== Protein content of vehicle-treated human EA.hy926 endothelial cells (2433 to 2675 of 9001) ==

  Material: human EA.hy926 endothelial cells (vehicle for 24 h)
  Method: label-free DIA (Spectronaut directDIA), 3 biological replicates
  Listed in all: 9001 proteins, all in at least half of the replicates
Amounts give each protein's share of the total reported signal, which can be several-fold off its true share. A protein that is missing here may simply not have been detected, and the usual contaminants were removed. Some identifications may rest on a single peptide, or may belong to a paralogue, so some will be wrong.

  DIMT1 – Dimethyladenosine transferase [Q9UNQ2] [61 ppm]
  CGGBP1 – CGG triplet repeat-binding protein 1 [Q9UFW8] [61 ppm]
  FAF1 – FAS-associated factor 1 [Q9UNN5] [61 ppm]
  SRBD1 – S1 RNA-binding domain-containing protein 1 [Q8N5C6] [61 ppm]
  FAHD1 – Oxaloacetate tautomerase FAHD1, mitochondrial [Q6P587] [61 ppm]
  UBE2T – Ubiquitin-conjugating enzyme E2 T [Q9NPD8] [61 ppm]
  NCBP3 – Nuclear cap-binding protein subunit 3 [Q53F19] [61 ppm]
  TCIRG1 – V-type proton ATPase 116 kDa subunit a 3 [Q13488] [61 ppm]
  CCPG1 – Cell cycle progression protein 1 [Q9ULG6] [61 ppm]
  PRPF3 – U4/U6 small nuclear ribonucleoprotein Prp3 [O43395] [61 ppm]
  TXNDC9 – Thioredoxin domain-containing protein 9 [O14530] [60 ppm]
  ABI1 – Abl interactor 1 [Q8IZP0] [60 ppm]
  CDK5RAP1 – Mitochondrial tRNA methylthiotransferase CDK5RAP1 [Q96SZ6] [60 ppm]
  APPL1 – DCC-interacting protein 13-alpha [Q9UKG1] [60 ppm]
  ASAP1 – Arf-GAP with SH3 domain, ANK repeat and PH domain-containing protein 1 [Q9ULH1] [60 ppm]
  KIF15 – Kinesin-like protein KIF15 [Q9NS87] [60 ppm]
  PLCH1 – 1-phosphatidylinositol 4,5-bisphosphate phosphodiesterase eta-1 [Q4KWH8] [60 ppm]
  DNAJC19 – Mitochondrial import inner membrane translocase subunit TIM14 [Q96DA6] [60 ppm]
  PRPS2 – Ribose-phosphate pyrophosphokinase 2 [P11908] [60 ppm]
  NDC80 – Kinetochore protein NDC80 homolog [O14777] [60 ppm]
  FXR1 – RNA-binding protein FXR1 [A0A0F7KYT8] [60 ppm]
  PLS1 – Plastin-1 [Q14651] [60 ppm]
  MYO9B – Unconventional myosin-IXb [Q13459] [60 ppm]
  USP4 – Ubiquitin carboxyl-terminal hydrolase 4 [Q13107] [60 ppm]
  OSBPL3 – Oxysterol-binding protein-related protein 3 [Q9H4L5] [60 ppm]
  TMEM165 – Putative divalent cation/proton antiporter TMEM165 [Q9HC07] [60 ppm]
  PDCD4 – Programmed cell death protein 4 [Q53EL6] [60 ppm]
  TMCO1 – Calcium load-activated calcium channel [Q9UM00] [60 ppm]
  UBL4A – Ubiquitin-like protein 4A [P11441] [60 ppm]
  PPP4R1 – Serine/threonine-protein phosphatase 4 regulatory subunit 1 [Q8TF05] [60 ppm]
  MYEF2 – Myelin expression factor 2 [A0A0A0MQW0] [60 ppm]
  SEC11C – Signal peptidase complex catalytic subunit SEC11C [Q9BY50] [60 ppm]
  STAM2 – Signal transducing adapter molecule 2 [O75886] [60 ppm]
  MCFD2 – Multiple coagulation factor deficiency protein 2 [Q8NI22] [60 ppm]
  SYAP1 – Synapse-associated protein 1 [Q96A49] [60 ppm]
  SEH1L – Nucleoporin SEH1 [Q96EE3] [59 ppm]
  RAD21 – Double-strand-break repair protein rad21 homolog [O60216] [59 ppm]
  MED27 – Mediator of RNA polymerase II transcription subunit 27 [Q6P2C8] [59 ppm]
  MFN2 – Mitofusin-2 [O95140] [59 ppm]
  CLPTM1L – Lipid scramblase CLPTM1L [Q96KA5] [59 ppm]
  KIAA1033 – KIAA1033 protein [B7ZKT9] [59 ppm]
  MED24 – Mediator of RNA polymerase II transcription subunit 24 [O75448] [59 ppm]
  CHRAC1 – Chromatin accessibility complex protein 1 [Q9NRG0] [59 ppm]
  FILIP1L – Filamin A-interacting protein 1-like [Q4L180] [59 ppm]
  MRPL34 – Large ribosomal subunit protein bL34m [Q9BQ48] [59 ppm]
  RIC8A – Chaperone Ric-8A [Q9NPQ8] [59 ppm]
  STX4 – Syntaxin-4 [Q12846] [59 ppm]
  MCTS1 – Malignant T-cell-amplified sequence 1 [Q9ULC4] [59 ppm]
  PIGS – GPI-anchor transamidase component PIGS [Q96S52] [59 ppm]
  MRPS30 – Large ribosomal subunit protein mL65 [Q9NP92] [59 ppm]
  CUL5 – Cullin-5 [Q93034] [59 ppm]
  KPNA3 – Importin subunit alpha-4 [O00505] [59 ppm]
  CMSS1 – Protein CMSS1 [Q9BQ75] [59 ppm]
  RSL24D1 – Probable ribosome biogenesis protein RLP24 [Q9UHA3] [59 ppm]
  SDHB – Succinate dehydrogenase [ubiquinone] iron-sulfur subunit, mitochondrial [P21912] [59 ppm]
  MYO5A – Unconventional myosin-Va [Q9Y4I1] [59 ppm]
  RNF2 – E3 ubiquitin-protein ligase RING2 [Q99496] [59 ppm]
  ADPGK – ADP-dependent glucokinase [Q9BRR6] [59 ppm]
  STAU2 – Double-stranded RNA-binding protein Staufen homolog 2 [Q9NUL3] [59 ppm]
  MKRN2 – E3 ubiquitin-protein ligase makorin-2 [Q9H000] [59 ppm]
  ADPRS – ADP-ribosylhydrolase ARH3 [Q9NX46] [59 ppm]
  VPS45 – Vacuolar protein sorting-associated protein 45 [Q9NRW7] [59 ppm]
  TACC2 – TACC2 protein [B7ZMJ9] [59 ppm]
  SMARCA1 – SWI/SNF-related matrix-associated actin-dependent regulator of chromatin subfamily A member 1 [P28370] [59 ppm]
  AP1B1 – AP-1 complex subunit beta-1 [Q10567] [59 ppm]
  TPD52 – Tumor protein D52 [P55327] [59 ppm]
  MRPL28 – Large ribosomal subunit protein bL28m [Q13084] [59 ppm]
  PRPF38B – Pre-mRNA-splicing factor 38B [Q5VTL8] [59 ppm]
  USP15 – Ubiquitin carboxyl-terminal hydrolase 15 [Q9Y4E8] [59 ppm]
  ND1 – NADH-ubiquinone oxidoreductase chain 1 [A0A0G2UNI1] [58 ppm]
  PHAX – Phosphorylated adapter RNA export protein [Q9H814] [58 ppm]
  KIFBP – KIF-binding protein [Q96EK5] [58 ppm]
  CYFIP2 – Cytoplasmic FMR1-interacting protein 2 [Q96F07] [58 ppm]
  ELMOD2 – ELMO domain-containing protein 2 [Q8IZ81] [58 ppm]
  FITM2 – Acyl-coenzyme A diphosphatase FITM2 [Q8N6M3] [58 ppm]
  VAMP7 – Vesicle-associated membrane protein 7 [P51809] [58 ppm]
  WIZ – WIZ zinc finger [A0A669KAV7] [58 ppm]
  COX6B1 – Cytochrome c oxidase subunit 6B1 [P14854] [58 ppm]
  NOC4L – Nucleolar complex protein 4 homolog [Q9BVI4] [58 ppm]
  FKBP14 – Peptidyl-prolyl cis-trans isomerase FKBP14 [Q9NWM8] [58 ppm]
  ERC1 – ELKS/Rab6-interacting/CAST family member 1 [Q8IUD2] [58 ppm]
  CPSF1 – Cleavage and polyadenylation specificity factor subunit 1 [Q10570] [58 ppm]
  HIBADH – 3-hydroxyisobutyrate dehydrogenase, mitochondrial [P31937] [58 ppm]
  BICD2 – Protein bicaudal D homolog 2 [Q8TD16] [58 ppm]
  TIMELESS – Protein timeless homolog [Q9UNS1] [58 ppm]
  GOT1 – Aspartate aminotransferase, cytoplasmic [P17174] [58 ppm]
  CNOT2 – CCR4-NOT transcription complex subunit 2 [Q9NZN8] [58 ppm]
  SYNM – Synemin [O15061] [58 ppm]
  ITGB5 – Integrin beta-5 [P18084] [58 ppm]
  ZPR1 – Zinc finger protein ZPR1 [O75312] [58 ppm]
  HSBP1 – Heat shock factor-binding protein 1 [O75506] [58 ppm]
  SIRPA – Tyrosine-protein phosphatase non-receptor type substrate 1 [P78324] [58 ppm]
  VIRMA – Protein virilizer homolog [Q69YN4] [58 ppm]
  SUPV3L1 – ATP-dependent RNA helicase SUPV3L1, mitochondrial [Q8IYB8] [57 ppm]
  GDAP1 – Ganglioside-induced differentiation-associated protein 1 [Q8TB36] [57 ppm]
  KPNA1 – Importin subunit alpha-5 [P52294] [57 ppm]
  TP53I3 – Quinone oxidoreductase PIG3 [Q53FA7] [57 ppm]
  CCDC51 – Mitochondrial potassium channel [Q96ER9] [57 ppm]
  NDRG1 – Protein NDRG1 [Q92597] [57 ppm]
  DDX41 – Probable ATP-dependent RNA helicase DDX41 [Q9UJV9] [57 ppm]
  TMED1 – Transmembrane emp24 domain-containing protein 1 [Q13445] [57 ppm]
  B3KY51 – cDNA FLJ46863 fis, clone UTERU3011558 [57 ppm]
  POLR1E – DNA-directed RNA polymerase I subunit RPA49 [Q9GZS1] [57 ppm]
  ADD3 – Gamma-adducin [Q9UEY8] [57 ppm]
  REXO2 – Oligoribonuclease, mitochondrial [Q9Y3B8] [57 ppm]
  RIF1 – Telomere-associated protein RIF1 [Q5UIP0] [57 ppm]
  WEE1 – Wee1-like protein kinase [P30291] [57 ppm]
  PIK3C3 – Phosphatidylinositol 3-kinase catalytic subunit type 3 [Q8NEB9] [57 ppm]
  SCFD1 – Sec1 family domain-containing protein 1 [Q8WVM8] [57 ppm]
  GAK – Cyclin-G-associated kinase [O14976] [57 ppm]
  NAPG – Gamma-soluble NSF attachment protein [Q99747] [57 ppm]
  HTATSF1 – 17S U2 SnRNP complex component HTATSF1 [O43719] [57 ppm]
  MAGEB2 – Melanoma-associated antigen B2 [O15479] [57 ppm]
  TMEM205 – Transmembrane protein 205 [Q6UW68] [57 ppm]
  TBCD – Tubulin-specific chaperone D [A0A804HHW7] [57 ppm]
  DNAJA2 – DnaJ homolog subfamily A member 2 [O60884] [57 ppm]
  SPART – Spartin [Q8N0X7] [57 ppm]
  LYPLAL1 – Lysophospholipase-like protein 1 [Q5VWZ2] [57 ppm]
  MGAT1 – Alpha-1,3-mannosyl-glycoprotein 2-beta-N-acetylglucosaminyltransferase [P26572] [57 ppm]
  TNFRSF12A – Tumor necrosis factor receptor superfamily member 12A [Q9NP84] [57 ppm]
  CPOX – Oxygen-dependent coproporphyrinogen-III oxidase, mitochondrial [P36551] [57 ppm]
  CAST – Calpastatin [A0A6Q8PGN6] [57 ppm]
  IPO11 – Importin-11 [Q9UI26] [57 ppm]
  SNAP29 – Synaptosomal-associated protein 29 [O95721] [57 ppm]
  WDR26 – WD repeat-containing protein 26 [A0A499FIZ0] [56 ppm]
  MLH1 – DNA mismatch repair protein Mlh1 [P40692] [56 ppm]
  FBLIM1 – Filamin-binding LIM protein 1 [Q8WUP2] [56 ppm]
  NUB1 – NEDD8 ultimate buster 1 [Q9Y5A7] [56 ppm]
  ISG20 – Interferon-stimulated gene 20 kDa protein [Q96AZ6] [56 ppm]
  ATP11C – Phospholipid-transporting ATPase IG [Q8NB49] [56 ppm]
  POLD3 – DNA polymerase delta subunit 3 [Q15054] [56 ppm]
  RAE1 – mRNA export factor RAE1 [P78406] [56 ppm]
  HMGN3 – High mobility group nucleosome-binding domain-containing protein 3 [A0A087WZE9] [56 ppm]
  NDUFB1 – NADH dehydrogenase [ubiquinone] 1 beta subcomplex subunit 1 [O75438] [56 ppm]
  MRPL4 – Large ribosomal subunit protein uL4m [Q9BYD3] [56 ppm]
  RBM15 – RNA-binding protein 15 [Q96T37] [56 ppm]
  PPP1R8 – Nuclear inhibitor of protein phosphatase 1 [Q12972] [56 ppm]
  KIF11 – Kinesin-like protein KIF11 [P52732] [56 ppm]
  NOMO1 – BOS complex subunit NOMO1 [Q15155] [56 ppm]
  CIP2A – Protein CIP2A [Q8TCG1] [56 ppm]
  MAPK9 – Mitogen-activated protein kinase 9 [P45984] [56 ppm]
  ATXN10 – Ataxin-10 [Q9UBB4] [56 ppm]
  ABI2 – Abl interactor 2 [Q9NYB9] [56 ppm]
  ADAM17 – Disintegrin and metalloproteinase domain-containing protein 17 [P78536] [56 ppm]
  ARMC6 – Armadillo repeat-containing protein 6 [Q6NXE6] [56 ppm]
  UNG – Uracil-DNA glycosylase [P13051] [56 ppm]
  TMEM167A – Protein kish-A [Q8TBQ9] [56 ppm]
  CHAF1B – Chromatin assembly factor 1 subunit B [Q13112] [56 ppm]
  THUMPD3 – tRNA (guanine(6)-N(2))-methyltransferase THUMP3 [Q9BV44] [56 ppm]
  GPD1L – Glycerol-3-phosphate dehydrogenase 1-like protein [Q8N335] [56 ppm]
  COMMD5 – COMM domain-containing protein 5 [Q9GZQ3] [56 ppm]
  NRBP1 – Nuclear receptor-binding protein [Q9UHY1] [56 ppm]
  CCDC9B – Coiled-coil domain-containing protein 9B [Q6ZUT6] [56 ppm]
  POGZ – Pogo transposable element with ZNF domain [Q7Z3K3] [56 ppm]
  PPP6C – Serine/threonine-protein phosphatase 6 catalytic subunit [O00743] [56 ppm]
  EMC3 – ER membrane protein complex subunit 3 [Q9P0I2] [56 ppm]
  TCEAL9 – Transcription elongation factor A protein-like 9 [Q9UHQ7] [56 ppm]
  TAF9 – Transcription initiation factor TFIID subunit 9 [Q16594] [56 ppm]
  MOB1A – MOB kinase activator 1A [Q9H8S9] [56 ppm]
  ORC2 – Origin recognition complex subunit 2 [Q13416] [56 ppm]
  ATP2C1 – Calcium-transporting ATPase type 2C member 1 [P98194] [56 ppm]
  HYPK – Huntingtin-interacting protein K [Q9NX55] [56 ppm]
  ARPP19 – cAMP-regulated phosphoprotein 19 [P56211] [55 ppm]
  ADNP – Activity-dependent neuroprotector homeobox protein [Q9H2P0] [55 ppm]
  GALE – UDP-glucose 4-epimerase [Q14376] [55 ppm]
  NEK9 – Serine/threonine-protein kinase Nek9 [Q8TD19] [55 ppm]
  RAB12 – Ras-related protein Rab-12 [Q6IQ22] [55 ppm]
  CLN6 – Ceroid-lipofuscinosis neuronal protein 6 [Q9NWW5] [55 ppm]
  ATP13A1 – Endoplasmic reticulum transmembrane helix translocase [Q9HD20] [55 ppm]
  COASY – Bifunctional coenzyme A synthase [Q13057] [55 ppm]
  TBC1D2B – TBC1 domain family member 2B [Q9UPU7] [55 ppm]
  RSRC2 – Arginine/serine-rich coiled-coil protein 2 [Q7L4I2] [55 ppm]
  FAM136A – Protein FAM136A [Q96C01] [55 ppm]
  FMNL3 – Formin-like protein 3 [Q8IVF7] [55 ppm]
  EMC2 – ER membrane protein complex subunit 2 [Q15006] [55 ppm]
  WDR4 – tRNA (guanine-N(7)-)-methyltransferase non-catalytic subunit WDR4 [P57081] [55 ppm]
  IPO8 – Importin-8 [O15397] [55 ppm]
  THOC3 – THO complex subunit 3 [Q96J01] [55 ppm]
  STX10 – Syntaxin-10 [O60499] [55 ppm]
  HACD2 – Very-long-chain (3R)-3-hydroxyacyl-CoA dehydratase 2 [Q6Y1H2] [55 ppm]
  RAB3GAP1 – Rab3 GTPase-activating protein catalytic subunit [Q15042] [55 ppm]
  STARD3NL – STARD3 N-terminal-like protein [O95772] [55 ppm]
  PDXK – Pyridoxal kinase [O00764] [55 ppm]
  LEMD3 – Inner nuclear membrane protein Man1 [Q9Y2U8] [55 ppm]
  USP47 – Ubiquitin carboxyl-terminal hydrolase 47 [Q96K76] [55 ppm]
  GPHN – Gephyrin [Q9NQX3] [55 ppm]
  EPS15 – Epidermal growth factor receptor substrate 15 [P42566] [55 ppm]
  VPS18 – Vacuolar protein sorting-associated protein 18 homolog [Q9P253] [55 ppm]
  PRP4K – Serine/threonine-protein kinase PRP4 homolog [Q13523] [55 ppm]
  GPX1 – Glutathione peroxidase 1 [P07203] [55 ppm]
  FASTKD5 – FAST kinase domain-containing protein 5, mitochondrial [Q7L8L6] [55 ppm]
  EXOC5 – Exocyst complex component 5 [O00471] [55 ppm]
  PHF3 – PHD finger protein 3 [Q92576] [55 ppm]
  RAB9A – Ras-related protein Rab-9A [P51151] [55 ppm]
  NELFA – Negative elongation factor A [Q9H3P2] [54 ppm]
  GSN – Gelsolin [P06396] [54 ppm]
  LCLAT1 – Lysocardiolipin acyltransferase 1 [Q6UWP7] [54 ppm]
  SRGN – Serglycin [P10124] [54 ppm]
  UTP25 – U3 small nucleolar RNA-associated protein 25 homolog [Q68CQ4] [54 ppm]
  MAP2K2 – Dual specificity mitogen-activated protein kinase kinase 2 [P36507] [54 ppm]
  SH3GLB1 – Endophilin-B1 [Q9Y371] [54 ppm]
  TRUB1 – Pseudouridylate synthase TRUB1 [Q8WWH5] [54 ppm]
  WDR74 – WD repeat-containing protein 74 [Q6RFH5] [54 ppm]
  PIGT – GPI-anchor transamidase component PIGT [Q969N2] [54 ppm]
  FKBP8 – Peptidyl-prolyl cis-trans isomerase FKBP8 [Q14318] [54 ppm]
  FECH – Ferrochelatase, mitochondrial [P22830] [54 ppm]
  SMCHD1 – Structural maintenance of chromosomes flexible hinge domain-containing protein 1 [A6NHR9] [54 ppm]
  PLXNA2 – Plexin-A2 [O75051] [54 ppm]
  YTHDF3 – YTH domain-containing family protein 3 [Q7Z739] [54 ppm]
  BPNT1 – 3'(2'),5'-bisphosphate nucleotidase 1 [O95861] [54 ppm]
  PREB – Guanine nucleotide-exchange factor SEC12 [Q9HCU5] [54 ppm]
  ATG7 – Ubiquitin-like modifier-activating enzyme ATG7 [O95352] [54 ppm]
  SRXN1 – Sulfiredoxin-1 [Q9BYN0] [54 ppm]
  TRAM1 – Translocating chain-associated membrane protein 1 [Q15629] [54 ppm]
  PCLAF – PCNA-associated factor [Q15004] [54 ppm]
  GATD3 – Glutamine amidotransferase-like class 1 domain-containing protein 3, mitochondrial [P0DPI2] [54 ppm]
  CC2D1A – Coiled-coil and C2 domain-containing protein 1A [Q6P1N0] [54 ppm]
  AMPD2 – AMP deaminase 2 [Q01433] [54 ppm]
  SHC1 – SHC-transforming protein 1 [P29353] [54 ppm]
  CLEC14A – C-type lectin domain family 14 member A [Q86T13] [54 ppm]
  DLGAP5 – Disks large-associated protein 5 [Q15398] [54 ppm]
  LRATD2 – Protein LRATD2 [Q96KN1] [54 ppm]
  LAMA5 – Laminin subunit alpha-5 [O15230] [54 ppm]
  PPAT – Amidophosphoribosyltransferase [Q06203] [54 ppm]
  PLRG1 – Pleiotropic regulator 1 [O43660] [54 ppm]
  FXN – Frataxin, mitochondrial [Q16595] [54 ppm]
  FAR1 – Fatty acyl-CoA reductase 1 [Q8WVX9] [54 ppm]
  CBX8 – Chromobox protein homolog 8 [Q9HC52] [54 ppm]
  TRIM32 – E3 ubiquitin-protein ligase TRIM32 [Q13049] [54 ppm]
  NUDT4B – Diphosphoinositol polyphosphate phosphohydrolase NUDT4B [A0A024RBG1] [54 ppm]
  NPC2 – NPC intracellular cholesterol transporter 2 [P61916] [54 ppm]
  KHDRBS3 – KH domain-containing, RNA-binding, signal transduction-associated protein 3 [O75525] [54 ppm]
  KIF3A – Kinesin-like protein KIF3A [Q9Y496] [54 ppm]
  PRIM2 – DNA primase large subunit [P49643] [54 ppm]
  PATL1 – Protein PAT1 homolog 1 [Q86TB9] [54 ppm]
  AIMP2 – Aminoacyl tRNA synthase complex-interacting multifunctional protein 2 [Q13155] [54 ppm]
  CCN2 – CCN family member 2 [P29279] [54 ppm]
  UCK2 – Uridine-cytidine kinase 2 [Q9BZX2] [54 ppm]
  PAK4 – Serine/threonine-protein kinase PAK 4 [O96013] [54 ppm]
  CHLSN – Protein cholesin [Q9BRJ6] [54 ppm]
  RBM27 – RNA-binding protein 27 [Q9P2N5] [54 ppm]
  EXOC7 – Exocyst complex component 7 [Q9UPT5] [53 ppm]
  HMOX1 – Heme oxygenase 1 [P09601] [53 ppm]